Title: Secreted proteins of Tsukamurella tyrosinosolvens PS2 grown on sucrose (1 to 224 of 896)

Tsukamurella tyrosinosolvens is a mycolic-acid-containing actinobacterium, and strain PS2 can use alkanes as its sole source of carbon and energy. Here the cell-free culture supernatant of PS2 grown on sucrose as the only carbon source was analysed to catalogue the proteins the bacterium releases. This sugar-grown culture is the reference condition for comparison with growth on hexadecane.

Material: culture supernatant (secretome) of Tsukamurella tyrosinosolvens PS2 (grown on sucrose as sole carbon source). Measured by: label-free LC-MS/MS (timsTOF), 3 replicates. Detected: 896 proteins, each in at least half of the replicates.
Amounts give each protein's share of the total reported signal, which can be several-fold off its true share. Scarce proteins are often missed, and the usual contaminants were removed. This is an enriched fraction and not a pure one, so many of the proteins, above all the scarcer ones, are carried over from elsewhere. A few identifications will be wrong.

WP_161499524.1 MspA family porin (WP_161499524.1): 71000 ppm; WP_068524236.1 MspA family porin (WP_068524236.1): 67000 ppm; WP_082791470.1 DUF4822 domain-containing protein (WP_082791470.1): 47000 ppm; WP_068526592.1 hypothetical protein (WP_068526592.1): 34000 ppm; WP_068627026.1 alpha/beta hydrolase family protein (WP_068627026.1): 31000 ppm; WP_068520829.1 hypothetical protein (WP_068520829.1): 30000 ppm; WP_141661139.1 hypothetical protein (WP_141661139.1): 29000 ppm; WP_068522677.1 hypothetical protein (WP_068522677.1): 27000 ppm; WP_068525676.1 L,D-transpeptidase (WP_068525676.1L): 26000 ppm; WP_068524237.1 hypothetical protein (WP_068524237.1): 26000 ppm; WP_068522160.1 hypothetical protein (WP_068522160.1): 23000 ppm; WP_068521228.1 hypothetical protein (WP_068521228.1): 22000 ppm; WP_068522640.1 S1 family peptidase (WP_068522640.1): 21000 ppm; WP_068521950.1 hypothetical protein (WP_068521950.1): 19000 ppm; WP_068520547.1 hemophore-related protein (WP_068520547.1): 19000 ppm; WP_068525011.1 hypothetical protein (WP_068525011.1): 17000 ppm; WP_068523730.1 zinc ABC transporter substrate-binding protein (WP_068523730.1): 16000 ppm.
WP_068525476.1 YdcF family protein (WP_068525476.1): 15000 ppm; WP_141660967.1 peptidase S1 (WP_141660967.1): 11000 ppm; WP_068526240.1 hypothetical protein (WP_068526240.1): 11000 ppm; WP_068523363.1 SpoIID/LytB domain-containing protein (WP_068523363.1): 9800 ppm; WP_068526648.1 hypothetical protein (WP_068526648.1): 9800 ppm; WP_068522347.1 META domain-containing protein (WP_068522347.1): 9400 ppm; WP_068526455.1 nuclear transport factor 2 family protein (WP_068526455.1): 8900 ppm; WP_082791257.1 alpha/beta hydrolase family protein (WP_082791257.1): 8800 ppm; WP_068524869.1 hypothetical protein (WP_068524869.1): 8600 ppm; WP_068523333.1 hypothetical protein (WP_068523333.1): 8000 ppm; WP_225536150.1 rhodanese-like domain-containing protein (WP_225536150.1): 7500 ppm; WP_068524152.1 hypothetical protein (WP_068524152.1): 7500 ppm; WP_068524115.1 transglycosylase family protein (WP_068524115.1): 7000 ppm; WP_068525010.1 hypothetical protein (WP_068525010.1): 6700 ppm; WP_068523913.1 hypothetical protein (WP_068523913.1): 6400 ppm; WP_068521168.1 cutinase family protein (WP_068521168.1): 6200 ppm; WP_068526225.1 hypothetical protein (WP_068526225.1): 6200 ppm.
WP_068525996.1 class I SAM-dependent methyltransferase (WP_068525996.1): 6100 ppm; WP_068520545.1 hemophore-related protein (WP_068520545.1): 6100 ppm; WP_068522954.1 SpoIID/LytB domain-containing protein (WP_068522954.1): 5900 ppm; WP_068522770.1 hypothetical protein (WP_068522770.1): 5800 ppm; WP_082809244.1 META domain-containing protein (WP_082809244.1): 5800 ppm; WP_068521657.1 hypothetical protein (WP_068521657.1): 5600 ppm; WP_225535618.1 L,D-transpeptidase family protein (WP_225535618.1L): 5100 ppm; WP_141661129.1 hypothetical protein (WP_141661129.1): 4800 ppm; WP_068526402.1 MULTISPECIES: hypothetical protein (WP_068526402.1): 4800 ppm; WP_068522865.1 dihydrolipoyl dehydrogenase (WP_068522865.1): 4700 ppm; WP_068523057.1 iron-siderophore ABC transporter substrate-binding protein (WP_068523057.1): 4600 ppm; WP_068521856.1 N-acetylmuramoyl-L-alanine amidase (WP_068521856.1): 4300 ppm; WP_068523705.1 BsuPI-related putative proteinase inhibitor (WP_068523705.1): 4200 ppm; WP_068526336.1 GntR family transcriptional regulator (WP_068526336.1): 3900 ppm; WP_068523326.1 hypothetical protein (WP_068523326.1): 3900 ppm; WP_068520521.1 zinc metallochaperone AztD (WP_068520521.1): 3800 ppm; WP_082809514.1 SGNH/GDSL hydrolase family protein (WP_082809514.1): 3700 ppm.
WP_068626704.1 C40 family peptidase (WP_068626704.1): 3700 ppm; WP_068521219.1 hypothetical protein (WP_068521219.1): 3600 ppm; WP_068526005.1 Rv3717 family N-acetylmuramoyl-L-alanine amidase (WP_068526005.1): 3500 ppm; WP_068525815.1 hypothetical protein (WP_068525815.1): 3300 ppm; WP_156508200.1 serine/threonine-protein kinase (WP_156508200.1): 3300 ppm; WP_068525009.1 hypothetical protein (WP_068525009.1): 3300 ppm; WP_068524283.1 resuscitation-promoting factor (WP_068524283.1): 3200 ppm; WP_068523710.1 hypothetical protein (WP_068523710.1): 3200 ppm; WP_082809547.1 polysaccharide deacetylase family protein (WP_082809547.1): 3100 ppm; WP_068525938.1 siderophore-interacting protein (WP_068525938.1): 3100 ppm; WP_068522818.1 MULTISPECIES: hypothetical protein (WP_068522818.1): 3100 ppm; WP_225535824.1 iron ABC transporter substrate-binding protein (WP_225535824.1): 2900 ppm; WP_068520761.1 serine/threonine-protein kinase (WP_068520761.1): 2900 ppm; WP_068524994.1 alanine dehydrogenase (WP_068524994.1): 2900 ppm; WP_068522666.1 hypothetical protein (WP_068522666.1): 2900 ppm; WP_068522920.1 LytR C-terminal domain-containing protein (WP_068522920.1): 2800 ppm; WP_068523476.1 phosphoenolpyruvate carboxykinase (GTP) (WP_068523476.1): 2800 ppm.
WP_068522681.1 hypothetical protein (WP_068522681.1): 2800 ppm; WP_068520997.1 Stk1 family PASTA domain-containing Ser/Thr kinase (WP_068520997.1): 2600 ppm; WP_338114637.1 DNA methyltransferase (WP_338114637.1): 2600 ppm; WP_068523922.1 C40 family peptidase (WP_068523922.1): 2500 ppm; WP_068523492.1 hypothetical protein (WP_068523492.1): 2300 ppm; WP_068525460.1 prealbumin-like fold domain-containing protein (WP_068525460.1): 2300 ppm; WP_068525798.1 aminomethyl-transferring glycine dehydrogenase (WP_068525798.1): 2300 ppm; WP_068524238.1 hypothetical protein (WP_068524238.1): 2200 ppm; WP_068524967.1 formamidase (WP_068524967.1): 2200 ppm; WP_068524171.1 iron uptake transporter permease EfeU (WP_068524171.1): 2100 ppm; WP_068521703.1 glycogen debranching protein GlgX (WP_068521703.1): 2100 ppm; WP_068526634.1 DUF4185 domain-containing protein (WP_068526634.1): 2100 ppm; WP_068526016.1 PE-PPE domain-containing protein (WP_068526016.1): 2100 ppm; WP_068520679.1 LysM peptidoglycan-binding domain-containing protein (WP_068520679.1): 1900 ppm; WP_068525978.1 hypothetical protein (WP_068525978.1): 1900 ppm; WP_068525523.1 2-aminoethylphosphonate ABC transporter substrate-binding protein (WP_068525523.12-aminoethylphosphonateABC): 1900 ppm; WP_068520600.1 LppP/LprE family lipoprotein (WP_068520600.1): 1900 ppm.
WP_102102242.1 cytochrome c oxidase subunit II (WP_102102242.1): 1800 ppm; WP_068524990.1 glycerophosphodiester phosphodiesterase family protein (WP_068524990.1): 1700 ppm; WP_068522688.1 DUF732 domain-containing protein (WP_068522688.1): 1700 ppm; WP_068525852.1 MULTISPECIES: MetQ/NlpA family ABC transporter substrate-binding protein (WP_068525852.1): 1700 ppm; WP_068522682.1 hypothetical protein (WP_068522682.1): 1700 ppm; WP_068526284.1 peptidylprolyl isomerase (WP_068526284.1): 1600 ppm; WP_068521028.1 C40 family peptidase (WP_068521028.1): 1600 ppm; WP_068627346.1 SGNH/GDSL hydrolase family protein (WP_068627346.1): 1600 ppm; WP_225535599.1 cellulase family glycosylhydrolase (WP_225535599.1): 1600 ppm; WP_068740692.1 SGNH/GDSL hydrolase family protein (WP_068740692.1): 1500 ppm; WP_068525953.1 MULTISPECIES: organic hydroperoxide resistance protein (WP_068525953.1): 1500 ppm; WP_068524239.1 MspA family porin (WP_068524239.1): 1400 ppm; WP_068520479.1 hypothetical protein (WP_068520479.1): 1400 ppm; WP_082809246.1 LCP family protein (WP_082809246.1): 1400 ppm; WP_068524498.1 hypothetical protein (WP_068524498.1): 1400 ppm; WP_068525727.1 NADP-dependent isocitrate dehydrogenase (WP_068525727.1): 1400 ppm; WP_068520735.1 quinone oxidoreductase (WP_068520735.1): 1300 ppm.
WP_068522525.1 anti-sigma-D factor RsdA (WP_068522525.1): 1300 ppm; WP_068524192.1 hypothetical protein (WP_068524192.1): 1300 ppm; WP_068522737.1 MULTISPECIES: DUF1416 domain-containing protein (WP_068522737.1): 1300 ppm; WP_068525622.1 bifunctional metallophosphatase/5-nucleotidase (WP_068525622.1): 1200 ppm; WP_068520990.1 ABC transporter substrate-binding protein (WP_068520990.1): 1200 ppm; WP_068523334.1 superoxide dismutase (WP_068523334.1): 1200 ppm; WP_068521941.1 RidA family protein (WP_068521941.1): 1100 ppm; WP_068523947.1 YajQ family cyclic di-GMP-binding protein (WP_068523947.1): 1100 ppm; WP_068526202.1 transglycosylase domain-containing protein (WP_068526202.1): 1100 ppm; WP_068520804.1 DUF4352 domain-containing protein (WP_068520804.1): 1100 ppm; WP_068522645.1 adenylate kinase (WP_068522645.1): 1100 ppm; WP_068521046.1 cytochrome c (WP_068521046.1): 1100 ppm; WP_082809332.1 prolyl oligopeptidase family serine peptidase (WP_082809332.1): 1000 ppm; WP_068524141.1 phosphoserine transaminase (WP_068524141.1): 1000 ppm; WP_068520509.1 universal stress protein (WP_068520509.1): 1000 ppm; WP_068524408.1 cystathionine gamma-synthase (WP_068524408.1): 990 ppm; WP_068524356.1 DUF6551 family protein (WP_068524356.1): 960 ppm.
WP_068522355.1 type I glyceraldehyde-3-phosphate dehydrogenase (WP_068522355.1): 960 ppm; WP_068523396.1 hypothetical protein (WP_068523396.1): 960 ppm; WP_068525789.1: 950 ppm; WP_068524209.1 MULTISPECIES: succinate--CoA ligase subunit alpha (WP_068524209.1): 930 ppm; WP_068525552.1 EAL domain-containing protein (WP_068525552.1): 930 ppm; WP_068522827.1 GNAT family N-acetyltransferase (WP_068522827.1): 920 ppm; WP_068523963.1 hypothetical protein (WP_068523963.1): 920 ppm; WP_068522915.1 ABC transporter substrate-binding protein (WP_068522915.1): 910 ppm; WP_068522830.1 hypothetical protein (WP_068522830.1): 900 ppm; WP_156508195.1 hypothetical protein (WP_156508195.1): 880 ppm; WP_068526249.1 thioredoxin (WP_068526249.1): 870 ppm; WP_068524412.1 MULTISPECIES: transcription elongation factor GreA (WP_068524412.1): 860 ppm; WP_068524920.1 translation elongation factor Ts (WP_068524920.1): 860 ppm; WP_068523395.1 MULTISPECIES: HPr family phosphocarrier protein (WP_068523395.1): 840 ppm; WP_068522332.1 hypothetical protein (WP_068522332.1): 840 ppm; WP_068523320.1 transglycosylase domain-containing protein (WP_068523320.1): 830 ppm; WP_082809396.1 PE-PPE domain-containing protein (WP_082809396.1): 830 ppm.
WP_068524925.1 ribosome recycling factor (WP_068524925.1): 820 ppm; WP_068525732.1 hypothetical protein (WP_068525732.1): 810 ppm; WP_068524233.1 trypsin-like peptidase domain-containing protein (WP_068524233.1): 790 ppm; WP_141661135.1 hypothetical protein (WP_141661135.1): 770 ppm; WP_068526289.1 Stk1 family PASTA domain-containing Ser/Thr kinase (WP_068526289.1): 740 ppm; WP_139286095.1 NPCBM/NEW2 domain-containing protein (WP_139286095.1): 740 ppm; WP_068526113.1 iron-siderophore ABC transporter substrate-binding protein (WP_068526113.1): 730 ppm; WP_068627134.1 thioredoxin domain-containing protein (WP_068627134.1): 710 ppm; WP_068524336.1 MULTISPECIES: hypothetical protein (WP_068524336.1): 700 ppm; WP_068524658.1 MULTISPECIES: F0F1 ATP synthase subunit alpha (WP_068524658.1): 690 ppm; WP_068522860.1 isocitrate lyase (WP_068522860.1): 680 ppm; WP_068522897.1 chaperonin GroEL (WP_068522897.1): 670 ppm; WP_068522888.1 ABC transporter substrate-binding protein (WP_068522888.1): 670 ppm; WP_068526211.1 MULTISPECIES: TerD family protein (WP_068526211.1): 670 ppm; WP_068524919.1 MULTISPECIES: 30S ribosomal protein S2 (WP_068524919.1): 670 ppm; WP_068525730.1 catalase/peroxidase HPI (WP_068525730.1): 670 ppm; WP_141661052.1 hypothetical protein (WP_141661052.1): 650 ppm.
WP_068525836.1 MULTISPECIES: ATP-dependent Clp protease proteolytic subunit (WP_068525836.1): 640 ppm; WP_068526034.1 MULTISPECIES: hypothetical protein (WP_068526034.1): 630 ppm; WP_068523365.1 glycosyltransferase (WP_068523365.1): 630 ppm, found in 2 of 3; WP_068523117.1 MarP family serine protease (WP_068523117.1): 620 ppm; WP_068521207.1 MULTISPECIES: meromycolate extension acyl carrier protein AcpM (WP_068521207.1): 610 ppm; WP_068526331.1 lipoprotein LpqH (WP_068526331.1): 610 ppm; WP_068741538.1 hypothetical protein (WP_068741538.1): 600 ppm; WP_068522919.1 superoxide dismutase family protein (WP_068522919.1): 590 ppm; WP_068522689.1 MULTISPECIES: elongation factor Tu (WP_068522689.1): 580 ppm; WP_068523448.1 CocE/NonD family hydrolase (WP_068523448.1): 540 ppm; WP_068526624.1 ribonuclease E activity regulator RraA (WP_068526624.1): 530 ppm; WP_068522883.1 iron-siderophore ABC transporter substrate-binding protein (WP_068522883.1): 520 ppm; WP_068524637.1 homoserine dehydrogenase (WP_068524637.1): 510 ppm; WP_068522732.1 phosphate ABC transporter substrate-binding protein PstS (WP_068522732.1): 500 ppm; WP_068526212.1 TerD family protein (WP_068526212.1): 500 ppm; WP_068525483.1 aconitate hydratase AcnA (WP_068525483.1): 500 ppm; WP_068526362.1 hemophore-related protein (WP_068526362.1): 500 ppm.
WP_141660880.1 bifunctional glutamate N-acetyltransferase/amino-acid acetyltransferase ArgJ (WP_141660880.1): 500 ppm; WP_068524191.1 hypothetical protein (WP_068524191.1): 500 ppm; WP_139286053.1 hypothetical protein (WP_139286053.1): 490 ppm; WP_068526519.1 DUF3662 and FHA domain-containing protein (WP_068526519.1): 490 ppm; WP_068524972.1 iron-siderophore ABC transporter substrate-binding protein (WP_068524972.1): 490 ppm; WP_068522719.1 ABC transporter substrate-binding protein (WP_068522719.1): 480 ppm; WP_068520746.1 glucose-6-phosphate dehydrogenase (WP_068520746.1): 470 ppm; WP_068525805.1 M28 family peptidase (WP_068525805.1): 470 ppm; WP_068523470.1: 470 ppm; WP_102102236.1 NlpC/P60 family protein (WP_102102236.1): 470 ppm; WP_068526178.1 MULTISPECIES: 30S ribosomal protein S6 (WP_068526178.1): 450 ppm; WP_068524831.1 OsmC family protein (WP_068524831.1): 430 ppm; WP_068523356.1 septum formation family protein (WP_068523356.1): 430 ppm; WP_068525594.1 YbhB/YbcL family Raf kinase inhibitor-like protein (WP_068525594.1): 430 ppm; WP_141661063.1 hypothetical protein (WP_141661063.1): 430 ppm; WP_225535530.1 tripartite tricarboxylate transporter substrate-binding protein (WP_225535530.1): 420 ppm; WP_068521110.1 type I glutamate--ammonia ligase (WP_068521110.1): 410 ppm.
WP_141661119.1 hypothetical protein (WP_141661119.1): 410 ppm; WP_068523077.1 MULTISPECIES: cold-shock protein (WP_068523077.1): 400 ppm; WP_068520780.1 M15 family metallopeptidase (WP_068520780.1): 390 ppm; WP_082809436.1 GMC family oxidoreductase N-terminal domain-containing protein (WP_082809436.1): 380 ppm; WP_074850410.1 DUF4245 domain-containing protein (WP_074850410.1): 370 ppm; WP_068524737.1 heavy metal-binding domain-containing protein (WP_068524737.1): 360 ppm; WP_068522011.1 DUF3060 domain-containing protein (WP_068522011.1): 360 ppm; WP_156508221.1 hypothetical protein (WP_156508221.1): 350 ppm; WP_068525038.1 LysM peptidoglycan-binding domain-containing protein (WP_068525038.1): 340 ppm; WP_068520677.1 thioredoxin (WP_068520677.1): 340 ppm; WP_068627317.1 hypothetical protein (WP_068627317.1): 340 ppm; WP_068523013.1 PHB depolymerase family esterase (WP_068523013.1): 340 ppm; WP_068521991.1 response regulator transcription factor (WP_068521991.1): 340 ppm; WP_068525770.1 molybdate ABC transporter substrate-binding protein (WP_068525770.1): 330 ppm; WP_068522843.1 Ig-like domain-containing protein (WP_068522843.1): 330 ppm; WP_068524790.1 ATP-dependent Clp protease proteolytic subunit (WP_068524790.1): 330 ppm; WP_068520849.1 primosomal protein N (WP_068520849.1): 330 ppm.
WP_068523562.1 molecular chaperone DnaK (WP_068523562.1): 330 ppm; WP_225535494.1 peptidase M61 (WP_225535494.1): 330 ppm; WP_068524335.1 hypothetical protein (WP_068524335.1): 320 ppm; WP_068525191.1 VanW family protein (WP_068525191.1): 320 ppm; WP_068526233.1 ABC transporter substrate-binding protein (WP_068526233.1): 320 ppm; WP_068522445.1 ribonuclease domain-containing protein (WP_068522445.1): 320 ppm; WP_141660914.1 hypothetical protein (WP_141660914.1): 320 ppm; WP_068626413.1 trypsin-like peptidase domain-containing protein (WP_068626413.1): 310 ppm; WP_068525703.1 hypothetical protein (WP_068525703.1): 310 ppm; WP_068523642.1 MULTISPECIES: inorganic diphosphatase (WP_068523642.1): 310 ppm; WP_082809403.1 substrate-binding domain-containing protein (WP_082809403.1): 310 ppm; WP_068523371.1 alpha/beta hydrolase-fold protein (WP_068523371.1): 300 ppm; WP_068521548.1 PQQ-dependent sugar dehydrogenase (WP_068521548.1): 300 ppm; WP_068524207.1: 300 ppm; WP_068525792.1 malate synthase G (WP_068525792.1): 290 ppm; WP_068526244.1 murein biosynthesis integral membrane protein MurJ (WP_068526244.1): 290 ppm; WP_082809336.1 fibronectin type III domain-containing protein (WP_082809336.1): 290 ppm.
WP_068526587.1 hypothetical protein (WP_068526587.1): 290 ppm; WP_068521360.1 type II toxin-antitoxin system PemK/MazF family toxin (WP_068521360.1): 280 ppm; WP_068524148.1 MULTISPECIES: citrate synthase (WP_068524148.1): 280 ppm.

The most abundant proteins are two MspA-family porins, channel proteins of the outer mycolate layer, so the supernatant carries envelope proteins shed from the cell surface as well as truly secreted ones. Many highly ranked entries are hypothetical proteins, and the annotated ones include hydrolases, S1 peptidases, a cutinase-family protein and cell-wall remodelling enzymes such as L,D-transpeptidases, SpoIID/LytB-domain proteins, a transglycosylase and an N-acetylmuramoyl-L-alanine amidase. Cytoplasmic proteins such as dihydrolipoyl dehydrogenase and 30S ribosomal protein S7 appear at lower levels, likely reflecting some cell lysis or non-classical export.